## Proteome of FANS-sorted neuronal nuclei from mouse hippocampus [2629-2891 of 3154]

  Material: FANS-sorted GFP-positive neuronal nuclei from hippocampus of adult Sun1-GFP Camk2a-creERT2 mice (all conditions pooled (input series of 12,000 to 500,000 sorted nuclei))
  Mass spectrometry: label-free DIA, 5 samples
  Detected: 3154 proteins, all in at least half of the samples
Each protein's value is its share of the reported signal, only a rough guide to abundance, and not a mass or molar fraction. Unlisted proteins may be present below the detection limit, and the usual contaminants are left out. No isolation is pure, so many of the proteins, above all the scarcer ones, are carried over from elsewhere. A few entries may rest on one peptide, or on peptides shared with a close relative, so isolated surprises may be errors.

  Cyria (CYFIP-related Rac1 interactor A): 6.2 ppm, seen in 4 of 5
  Atxn1 (Ataxin-1): 6.2 ppm, seen in 4 of 5
  Parp1 (Isoform of P11103, Poly): 6.2 ppm, seen in 4 of 5
  Nt5c (5'(3')-deoxyribonucleotidase, cytosolic type): 6.2 ppm, seen in 3 of 5
  Nle1 (Notchless protein homolog 1): 6.1 ppm, seen in 3 of 5
  Hexim1 (Protein HEXIM1): 6.1 ppm, seen in 4 of 5
  Gabbr1 (Gamma-aminobutyric acid type B receptor subunit 1): 6.1 ppm, seen in 4 of 5
  Wdr37 (WD repeat-containing protein 37): 6.1 ppm, seen in 4 of 5
  Zc3h3 (Zinc finger CCCH domain-containing protein 3): 6.1 ppm, seen in 4 of 5
  Slc9a1 (Sodium/hydrogen exchanger 1): 6.1 ppm, seen in 4 of 5
  Dtna (Dystrobrevin alpha): 6.1 ppm
  Dnajb2 (DnaJ homolog subfamily B member 2): 6.1 ppm, seen in 4 of 5
  Dab2ip (Disabled homolog 2-interacting protein): 6.1 ppm, seen in 4 of 5
  Trappc1 (Trafficking protein particle complex subunit 1): 6.1 ppm
  Coq6 (Ubiquinone biosynthesis monooxygenase COQ6, mitochondrial): 6 ppm, seen in 4 of 5
  Mtap (S-methyl-5'-thioadenosine phosphorylase): 6 ppm, seen in 3 of 5
  Zfp941 (Zinc finger protein 941): 6 ppm, seen in 3 of 5
  Pop1 (Isoform of Q8K205, Processing of precursor 1, ribonuclease P/MRP family, (S. cerevisiae)): 6 ppm, seen in 4 of 5
  Cnbp (CCHC-type zinc finger nucleic acid binding protein): 6 ppm, seen in 3 of 5
  Strn4 (Striatin-4): 6 ppm, seen in 3 of 5
  Gng13 (Guanine nucleotide-binding protein G(I)/G(S)/G(O) subunit gamma-13): 6 ppm, seen in 3 of 5
  Rnmt (mRNA cap guanine-N(7) methyltransferase): 6 ppm, seen in 3 of 5
  Tfb1m (Dimethyladenosine transferase 1, mitochondrial): 6 ppm, seen in 3 of 5
  Ccdc137 (Coiled-coil domain-containing protein 137): 6 ppm, seen in 4 of 5
  Nsmce4a (Non-structural maintenance of chromosomes element 4): 6 ppm, seen in 4 of 5
  Ccdc136 (Coiled-coil domain-containing protein 136): 5.9 ppm, seen in 3 of 5
  Ppa1 (Inorganic pyrophosphatase): 5.9 ppm, seen in 3 of 5
  Mff (Mitochondrial fission factor): 5.9 ppm, seen in 4 of 5
  Htt (Huntingtin): 5.9 ppm, seen in 4 of 5
  Tom1 (Target of Myb1 membrane trafficking protein): 5.9 ppm
  Aifm1 (Apoptosis-inducing factor 1, mitochondrial): 5.9 ppm
  Aldh2 (Aldehyde dehydrogenase, mitochondrial): 5.9 ppm, seen in 3 of 5
  Sccpdh (Saccharopine dehydrogenase-like oxidoreductase): 5.9 ppm
  Polr1g (DNA-directed RNA polymerase I subunit RPA34): 5.8 ppm, seen in 4 of 5
  Mapk8ip3 (C-Jun-amino-terminal kinase-interacting protein 3): 5.8 ppm, seen in 4 of 5
  Lamtor5 (Ragulator complex protein LAMTOR5): 5.8 ppm, seen in 3 of 5
  Anp32a (Acidic leucine-rich nuclear phosphoprotein 32 family member A): 5.8 ppm, seen in 3 of 5
  Agpat5 (1-acyl-sn-glycerol-3-phosphate acyltransferase epsilon): 5.8 ppm, seen in 3 of 5
  Glod4 (Glyoxalase domain-containing protein 4): 5.8 ppm, seen in 3 of 5
  Cdh11 (Cadherin-11): 5.8 ppm, seen in 3 of 5
  Aff3 (AF4/FMR2 family member 3): 5.8 ppm, seen in 4 of 5
  Lnpk (Endoplasmic reticulum junction formation protein lunapark): 5.8 ppm, seen in 4 of 5
  Mtf2 (Metal-response element-binding transcription factor 2): 5.8 ppm, seen in 3 of 5
  Cdc42bpa (Serine/threonine-protein kinase MRCK alpha): 5.8 ppm
  Fkbp8 (Peptidyl-prolyl cis-trans isomerase FKBP8): 5.8 ppm
  Appl2 (DCC-interacting protein 13-beta): 5.8 ppm, seen in 4 of 5
  Ptpa (Serine/threonine-protein phosphatase 2A activator): 5.8 ppm, seen in 3 of 5
  Nrm (Nurim): 5.8 ppm, seen in 3 of 5
  Rbm26 (RNA-binding protein 26): 5.7 ppm, seen in 4 of 5
  Plcxd3 (PI-PLC X domain-containing protein 3): 5.7 ppm
  Vars1 (Valine--tRNA ligase): 5.7 ppm, seen in 3 of 5
  Slc44a2 (Choline transporter-like protein 2): 5.7 ppm, seen in 4 of 5
  Dnaja4 (DnaJ homolog subfamily A member 4): 5.7 ppm, seen in 4 of 5
  Kif1a (Kinesin-like protein KIF1A): 5.7 ppm, seen in 4 of 5
  Prps1 (Ribose-phosphate pyrophosphokinase 1): 5.6 ppm, seen in 3 of 5
  Mbd5 (Methyl-CpG-binding domain protein 5): 5.6 ppm, seen in 4 of 5
  Tmed7 (Transmembrane p24 trafficking protein 7): 5.6 ppm, seen in 3 of 5
  Dbnl (Drebrin-like protein): 5.6 ppm
  Ppm1e (Protein phosphatase 1E): 5.6 ppm
  Plekha7 (Pleckstrin homology domain-containing family A member 7): 5.6 ppm, seen in 4 of 5
  Btbd8 (BTB/POZ domain-containing protein 8): 5.5 ppm
  Xpo1 (Exportin-1): 5.5 ppm, seen in 3 of 5
  Dctn3 (Dynactin subunit 3): 5.5 ppm
  Rap1gds1 (Rap1 GTPase-GDP dissociation stimulator 1): 5.5 ppm
  Atp1a4 (Sodium/potassium-transporting ATPase subunit alpha-4): 5.5 ppm, seen in 3 of 5
  Klhl7 (Kelch-like protein 7): 5.5 ppm
  Oat (Ornithine aminotransferase, mitochondrial): 5.5 ppm, seen in 4 of 5
  Akr1b1 (Aldo-keto reductase family 1 member B1): 5.5 ppm
  Zc2hc1a (Zinc finger C2HC domain-containing protein 1A): 5.5 ppm, seen in 3 of 5
  Bola2 (BolA-like protein 2): 5.5 ppm, seen in 3 of 5
  Scarb2 (Lysosome membrane protein 2): 5.5 ppm, seen in 3 of 5
  Scfd1 (Sec1 family domain-containing protein 1): 5.5 ppm, seen in 4 of 5
  Coro1b (Coronin-1B): 5.5 ppm, seen in 4 of 5
  Eif3a (Eukaryotic translation initiation factor 3 subunit A): 5.5 ppm
  Mecr (Enoyl-[acyl-carrier-protein] reductase, mitochondrial): 5.4 ppm, seen in 4 of 5
  U2af1l4 (Splicing factor U2AF 26 kDa subunit): 5.4 ppm, seen in 3 of 5
  Supt20h (Transcription factor SPT20 homolog): 5.4 ppm, seen in 3 of 5
  L2hgdh (L-2-hydroxyglutarate dehydrogenase, mitochondrial): 5.4 ppm, seen in 4 of 5
  Topors (E3 ubiquitin-protein ligase Topors): 5.4 ppm, seen in 3 of 5
  Zfp266 (Zinc finger protein 266): 5.4 ppm, seen in 3 of 5
  Znf518a (Zinc finger protein 518A): 5.3 ppm, seen in 3 of 5
  Cfap20 (Cilia- and flagella-associated protein 20): 5.3 ppm, seen in 4 of 5
  Gmfb (Glia maturation factor beta): 5.3 ppm, seen in 3 of 5
  Bag2 (BAG family molecular chaperone regulator 2): 5.3 ppm, seen in 3 of 5
  Gabra1 (Gamma-aminobutyric acid receptor subunit alpha-1): 5.3 ppm
  Fh (Fumarate hydratase, mitochondrial): 5.3 ppm, seen in 4 of 5
  Dusp15 (Dual specificity protein phosphatase 15): 5.3 ppm, seen in 3 of 5
  Pdcd7 (Programmed cell death protein 7): 5.3 ppm, seen in 3 of 5
  Polr1e (DNA-directed RNA polymerase I subunit RPA49): 5.3 ppm, seen in 3 of 5
  Cacng8 (Voltage-dependent calcium channel gamma-8 subunit): 5.3 ppm, seen in 4 of 5
  Ccny (Cyclin-Y): 5.3 ppm, seen in 3 of 5
  Gart (Trifunctional purine biosynthetic protein adenosine-3): 5.2 ppm, seen in 3 of 5
  Fkbp4 (Peptidyl-prolyl cis-trans isomerase FKBP4): 5.2 ppm, seen in 3 of 5
  St13 (Hsc70-interacting protein): 5.2 ppm, seen in 4 of 5
  Taok2 (Serine/threonine-protein kinase TAO2): 5.2 ppm
  Mtcl1 (Microtubule cross-linking factor 1): 5.2 ppm, seen in 3 of 5
  Cd200 (OX-2 membrane glycoprotein): 5.2 ppm, seen in 3 of 5
  Tfe3 (Transcription factor E3): 5.2 ppm, seen in 3 of 5
  Pitpnm1 (Membrane-associated phosphatidylinositol transfer protein 1): 5.1 ppm
  Gemin5 (Gem-associated protein 5): 5.1 ppm, seen in 4 of 5
  Naxd (ATP-dependent (S)-NAD(P)H-hydrate dehydratase): 5.1 ppm, seen in 4 of 5
  Decr1 (2,4-dienoyl-CoA reductase [(3E)-enoyl-CoA-producing], mitochondrial): 5.1 ppm, seen in 3 of 5
  Gpc6 (Glypican-6): 5.1 ppm, seen in 4 of 5
  Bub3 (Mitotic checkpoint protein BUB3): 5.1 ppm, seen in 4 of 5
  Rpl38 (Large ribosomal subunit protein eL38): 5.1 ppm, seen in 3 of 5
  Dhx33 (ATP-dependent RNA helicase DHX33): 5.1 ppm, seen in 4 of 5
  Ccnk (Cyclin-K): 5 ppm, seen in 3 of 5
  St18 (Suppression of tumorigenicity 18 protein): 5 ppm, seen in 4 of 5
  Aip (AH receptor-interacting protein): 5 ppm, seen in 4 of 5
  Gstz1 (Maleylacetoacetate isomerase): 5 ppm, seen in 3 of 5
  Chd1 (Chromodomain-helicase-DNA-binding protein 1): 5 ppm, seen in 3 of 5
  Tprg1l (Tumor protein p63-regulated gene 1-like protein): 5 ppm, seen in 4 of 5
  Nlgn2 (Neuroligin-2): 5 ppm, seen in 4 of 5
  Mmtag2 (Multiple myeloma tumor-associated protein 2 homolog): 5 ppm, seen in 4 of 5
  Tpm4 (Tropomyosin alpha-4 chain): 5 ppm
  Epdr1 (Mammalian ependymin-related protein 1): 5 ppm, seen in 3 of 5
  Slc2a13 (Proton myo-inositol cotransporter): 5 ppm, seen in 4 of 5
  Zfp82/Zfp14 (Zinc finger protein 82): 5 ppm, seen in 4 of 5
  Hint3 (Adenosine 5'-monophosphoramidase HINT3): 4.9 ppm, seen in 3 of 5
  Pdpk1 (3-phosphoinositide-dependent protein kinase 1): 4.9 ppm, seen in 4 of 5
  Cdyl (Chromodomain Y-like protein): 4.9 ppm, seen in 4 of 5
  Tln1 (Talin-1): 4.9 ppm, seen in 4 of 5
  Pabpc4 (Isoform of Q6PHQ9, Poly(A) binding protein, cytoplasmic 4): 4.9 ppm
  Akr1a1 (Aldo-keto reductase family 1 member A1): 4.9 ppm, seen in 3 of 5
  Zfp420 (Zfp420 protein): 4.8 ppm, seen in 3 of 5
  Jun (Transcription factor Jun): 4.8 ppm, seen in 4 of 5
  Ankib1 (Ankyrin repeat and IBR domain-containing protein 1): 4.8 ppm, seen in 3 of 5
  Palmd (Palmdelphin): 4.8 ppm, seen in 4 of 5
  Atp2c1 (Calcium-transporting ATPase type 2C member 1): 4.8 ppm, seen in 3 of 5
  Igsf21 (Immunoglobulin superfamily member 21): 4.8 ppm, seen in 4 of 5
  Kansl3 (KAT8 regulatory NSL complex subunit 3): 4.8 ppm, seen in 3 of 5
  Pcdhgc5 (Pcdhgc5 protein): 4.8 ppm, seen in 3 of 5
  Syt5 (Synaptotagmin-5): 4.8 ppm, seen in 3 of 5
  Exosc2 (Exosome complex component RRP4): 4.8 ppm, seen in 3 of 5
  Sult4a1 (Sulfotransferase 4A1): 4.7 ppm, seen in 3 of 5
  Adgrl3 (Adhesion G protein-coupled receptor L3): 4.7 ppm, seen in 3 of 5
  Cdk11b (Cyclin-dependent kinase 11B): 4.7 ppm, seen in 3 of 5
  Osbp (Oxysterol-binding protein 1): 4.7 ppm, seen in 4 of 5
  Mrps7 (Small ribosomal subunit protein uS7m): 4.7 ppm, seen in 3 of 5
  Nabp2 (SOSS complex subunit B1): 4.7 ppm, seen in 3 of 5
  Ap3m2 (AP-3 complex subunit mu-2): 4.7 ppm, seen in 3 of 5
  Anxa5 (Annexin A5): 4.7 ppm, seen in 3 of 5
  Ddi2 (Protein DDI1 homolog 2): 4.7 ppm, seen in 3 of 5
  Vezf1 (Vascular endothelial zinc finger 1): 4.7 ppm
  Q8K207 (Uncharacterized protein C1orf21 homolog): 4.7 ppm
  Aco1 (Cytoplasmic aconitate hydratase): 4.7 ppm, seen in 3 of 5
  Mdc1 (Mediator of DNA damage checkpoint protein 1): 4.7 ppm, seen in 3 of 5
  Slc27a4 (Long-chain fatty acid transport protein 4): 4.7 ppm, seen in 4 of 5
  Gzf1 (GDNF-inducible zinc finger protein 1): 4.6 ppm, seen in 4 of 5
  Pcp4 (Calmodulin regulator protein PCP4): 4.6 ppm, seen in 3 of 5
  Taf10 (Transcription initiation factor TFIID subunit 10): 4.6 ppm, seen in 3 of 5
  Zfp236 (Zinc finger protein 236): 4.6 ppm, seen in 4 of 5
  Hmbox1 (Homeobox-containing protein 1): 4.6 ppm, seen in 4 of 5
  Kars1 (Lysine--tRNA ligase): 4.6 ppm, seen in 3 of 5
  Enah (Protein enabled homolog): 4.6 ppm, seen in 3 of 5
  Lactb (Serine beta-lactamase-like protein LACTB, mitochondrial): 4.6 ppm, seen in 4 of 5
  Vti1b (Vesicle transport through interaction with t-SNAREs homolog 1B): 4.6 ppm, seen in 4 of 5
  Prpf38b (Pre-mRNA-splicing factor 38B): 4.5 ppm, seen in 3 of 5
  Zfp60 (Zinc finger protein 60): 4.5 ppm, seen in 4 of 5
  Wars1 (Tryptophan--tRNA ligase, cytoplasmic): 4.5 ppm
  Raver1 (Ribonucleoprotein PTB-binding 1): 4.5 ppm, seen in 3 of 5
  Bcat1 (Branched-chain-amino-acid aminotransferase, cytosolic): 4.5 ppm, seen in 4 of 5
  Polr1d (Isoform of P97304, Polymerase (RNA) I polypeptide D): 4.5 ppm, seen in 3 of 5
  Capns1 (Calpain small subunit 1): 4.5 ppm, seen in 4 of 5
  Taok1 (Serine/threonine-protein kinase TAO1): 4.5 ppm, seen in 4 of 5
  Usp31 (ubiquitinyl hydrolase 1): 4.5 ppm, seen in 3 of 5
  Zdhhc5 (Palmitoyltransferase ZDHHC5): 4.4 ppm, seen in 4 of 5
  Rcl1 (RNA 3'-terminal phosphate cyclase-like protein): 4.4 ppm, seen in 4 of 5
  Spcs2 (Signal peptidase complex subunit 2): 4.4 ppm, seen in 4 of 5
  Ess2 (Splicing factor ESS-2 homolog): 4.4 ppm, seen in 4 of 5
  Arl15 (ADP-ribosylation factor-like protein 15): 4.4 ppm
  Serbp1 (SERPINE1 mRNA-binding protein 1): 4.4 ppm, seen in 4 of 5
  Zdbf2 (DBF4-type zinc finger-containing protein 2 homolog): 4.4 ppm, seen in 3 of 5
  Pds5a (Sister chromatid cohesion protein PDS5 homolog A): 4.4 ppm, seen in 4 of 5
  Atg3 (Ubiquitin-like-conjugating enzyme ATG3): 4.4 ppm, seen in 3 of 5
  Prdm15 (PR domain zinc finger protein 15): 4.4 ppm, seen in 4 of 5
  Lrrfip1 (Leucine-rich repeat flightless-interacting protein 1): 4.4 ppm, seen in 3 of 5
  Max (Protein max): 4.4 ppm, seen in 3 of 5
  Mrpl18 (Large ribosomal subunit protein uL18m): 4.3 ppm, seen in 4 of 5
  Vat1 (Synaptic vesicle membrane protein VAT-1 homolog): 4.3 ppm, seen in 4 of 5
  Dnajc7 (DnaJ homolog subfamily C member 7): 4.3 ppm, seen in 3 of 5
  Ing1 (Inhibitor of growth protein 1): 4.3 ppm, seen in 3 of 5
  Clip2 (CAP-Gly domain-containing linker protein 2): 4.3 ppm, seen in 3 of 5
  Slc30a1 (Proton-coupled zinc antiporter SLC30A1): 4.3 ppm, seen in 3 of 5
  Dagla (Diacylglycerol lipase-alpha): 4.3 ppm, seen in 3 of 5
  Snx6 (Sorting nexin-6): 4.3 ppm, seen in 4 of 5
  Syt17 (Synaptotagmin-17): 4.3 ppm, seen in 4 of 5
  Mdk (Midkine): 4.3 ppm, seen in 3 of 5
  Coq8a (Atypical kinase COQ8A, mitochondrial): 4.3 ppm, seen in 4 of 5
  Nol4 (Nucleolar protein 4): 4.3 ppm, seen in 3 of 5
  Tmem43 (Transmembrane protein 43): 4.2 ppm, seen in 4 of 5
  Chl1 (Neural cell adhesion molecule L1-like protein): 4.2 ppm, seen in 4 of 5
  Spata2l (Spermatogenesis-associated protein 2-like protein): 4.2 ppm, seen in 3 of 5
  Trim3 (Tripartite motif-containing protein 3): 4.2 ppm, seen in 4 of 5
  Lsm10 (U7 snRNA-associated Sm-like protein LSm10): 4.2 ppm, seen in 3 of 5
  Ttc7b (Tetratricopeptide repeat protein 7B): 4.2 ppm, seen in 4 of 5
  Zcrb1 (Zinc finger CCHC-type and RNA-binding motif-containing protein 1): 4.2 ppm, seen in 3 of 5
  Pde4a (3',5'-cyclic-AMP phosphodiesterase 4A): 4.1 ppm, seen in 4 of 5
  Bcor (BCL-6 corepressor): 4.1 ppm, seen in 3 of 5
  Ak5 (Adenylate kinase isoenzyme 5): 4.1 ppm, seen in 4 of 5
  Slirp (SRA stem-loop-interacting RNA-binding protein, mitochondrial): 4.1 ppm, seen in 3 of 5
  Tnik (Traf2 and NCK-interacting protein kinase): 4.1 ppm, seen in 4 of 5
  Pgd (6-phosphogluconate dehydrogenase, decarboxylating): 4 ppm, seen in 4 of 5
  Pip5k1a (Phosphatidylinositol 4-phosphate 5-kinase type-1 alpha): 4 ppm, seen in 4 of 5
  Prkaa1 (5'-AMP-activated protein kinase catalytic subunit alpha-1): 4 ppm, seen in 3 of 5
  Atf2 (Cyclic AMP-dependent transcription factor ATF-2): 4 ppm, seen in 3 of 5
  Thra (Thyroid hormone receptor alpha): 4 ppm, seen in 3 of 5
  Med22 (Mediator of RNA polymerase II transcription subunit 22): 4 ppm, seen in 3 of 5
  Vcpip1 (Deubiquitinating protein VCPIP1): 4 ppm, seen in 4 of 5
  Coro1a (Coronin-1A): 4 ppm
  Aldh3b1 (Aldehyde dehydrogenase family 3 member B1): 4 ppm, seen in 3 of 5
  Aimp1 (Aminoacyl tRNA synthase complex-interacting multifunctional protein 1): 3.9 ppm, seen in 3 of 5
  Xpc (DNA repair protein complementing XP-C cells homolog): 3.9 ppm, seen in 4 of 5
  Kctd16 (BTB/POZ domain-containing protein KCTD16): 3.9 ppm, seen in 3 of 5
  Zfp597 (Zinc finger protein 597): 3.9 ppm, seen in 3 of 5
  Kdm1b (Lysine-specific histone demethylase 1B): 3.8 ppm, seen in 4 of 5
  Cdc42bpb (Serine/threonine-protein kinase MRCK beta): 3.8 ppm, seen in 3 of 5
  Tmcc2 (Transmembrane and coiled-coil domains protein 2): 3.8 ppm
  Asphd2 (Aspartate beta-hydroxylase domain-containing protein 2): 3.8 ppm, seen in 4 of 5
  Galnt17 (Polypeptide N-acetylgalactosaminyltransferase 17): 3.8 ppm
  Gmps (GMP synthase [glutamine-hydrolyzing]): 3.8 ppm, seen in 4 of 5
  Acadm (Medium-chain specific acyl-CoA dehydrogenase, mitochondrial): 3.8 ppm, seen in 4 of 5
  Bnip3 (BCL2/adenovirus E1B 19 kDa protein-interacting protein 3): 3.8 ppm, seen in 3 of 5
  Zranb2 (Zinc finger Ran-binding domain-containing protein 2): 3.8 ppm, seen in 3 of 5
  Surf1 (Surfeit locus protein 1): 3.8 ppm, seen in 4 of 5
  Nol3 (Nucleolar protein 3): 3.8 ppm, seen in 4 of 5
  Peak1 (Inactive tyrosine-protein kinase PEAK1): 3.8 ppm, seen in 4 of 5
  Gria1 (Glutamate receptor 1): 3.8 ppm, seen in 3 of 5
  Nectin1 (Nectin-1): 3.7 ppm, seen in 4 of 5
  Taf12 (Transcription initiation factor TFIID subunit 12): 3.7 ppm, seen in 3 of 5
  Rgs14 (Regulator of G-protein signaling 14): 3.7 ppm, seen in 3 of 5
  Med14 (Mediator of RNA polymerase II transcription subunit 14): 3.7 ppm, seen in 3 of 5
  Exoc1 (Exocyst complex component 1): 3.7 ppm, seen in 4 of 5
  Setd5 (Histone-lysine N-methyltransferase SETD5): 3.7 ppm, seen in 3 of 5
  Kdm5d (Lysine-specific demethylase 5D): 3.7 ppm, seen in 3 of 5
  Nhsl1 (NHS-like protein 1): 3.7 ppm, seen in 3 of 5
  Kdm3b (Lysine-specific demethylase 3B): 3.7 ppm, seen in 3 of 5
  Srgap2 (SLIT-ROBO Rho GTPase-activating protein 2): 3.7 ppm
  Grhpr (Glyoxylate reductase/hydroxypyruvate reductase): 3.7 ppm, seen in 4 of 5
  Spag9 (C-Jun-amino-terminal kinase-interacting protein 4): 3.7 ppm, seen in 3 of 5
  Cisd3 (CDGSH iron-sulfur domain-containing protein 3, mitochondrial): 3.7 ppm, seen in 3 of 5
  Znf609 (Zinc finger protein 609): 3.6 ppm, seen in 3 of 5
  Tspyl1 (Testis-specific Y-encoded-like protein 1): 3.6 ppm, seen in 3 of 5
  Dtx3 (Probable E3 ubiquitin-protein ligase DTX3): 3.6 ppm, seen in 4 of 5
  Fbxl16 (F-box/LRR-repeat protein 16): 3.6 ppm, seen in 3 of 5
  Gars1 (Glycine--tRNA ligase): 3.6 ppm, seen in 3 of 5
  Trap1 (Heat shock protein 75 kDa, mitochondrial): 3.6 ppm, seen in 3 of 5
  Cacna1c (Voltage-dependent L-type calcium channel subunit alpha-1C): 3.6 ppm, seen in 3 of 5
  Zfp11 (Zinc finger protein 11): 3.6 ppm, seen in 3 of 5
  Arl8b (ADP-ribosylation factor-like protein 8B): 3.5 ppm, seen in 3 of 5
  Lap3 (Cytosol aminopeptidase): 3.5 ppm, seen in 4 of 5
  Osbpl6 (Oxysterol-binding protein-related protein 6): 3.5 ppm, seen in 3 of 5
  Mdm1 (Nuclear protein MDM1): 3.5 ppm, seen in 3 of 5
  Srp54 (Signal recognition particle subunit SRP54): 3.5 ppm, seen in 4 of 5
  Ints2 (Integrator complex subunit 2): 3.5 ppm, seen in 3 of 5
  Pnma3 (Paraneoplastic antigen Ma3 homolog): 3.5 ppm, seen in 4 of 5
  Ntng2 (Netrin-G2): 3.5 ppm, seen in 4 of 5
  Diras1 (GTP-binding protein Di-Ras1): 3.5 ppm, seen in 4 of 5
  Cic (Protein capicua homolog): 3.5 ppm, seen in 3 of 5
  Hacd3 (Very-long-chain (3R)-3-hydroxyacyl-CoA dehydratase 3): 3.5 ppm, seen in 4 of 5
  Ttll12 (Tubulin--tyrosine ligase-like protein 12): 3.5 ppm, seen in 3 of 5
  Ankrd12 (Ankyrin repeat domain 12): 3.4 ppm, seen in 3 of 5
  Zfp407 (Zinc finger protein 407): 3.4 ppm, seen in 4 of 5